# NCU04427 – MHD domain-containing protein in Neurospora crassa

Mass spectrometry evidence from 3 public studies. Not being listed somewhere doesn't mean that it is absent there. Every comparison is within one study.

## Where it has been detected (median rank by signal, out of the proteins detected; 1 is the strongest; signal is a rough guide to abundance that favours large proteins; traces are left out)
• conidia; #800 of 3600 (1 study)
• mycelium; #1300 of 3600 (1 study)
• cultured cells; #1400 of 3200 (2 studies, 1200 to 1500)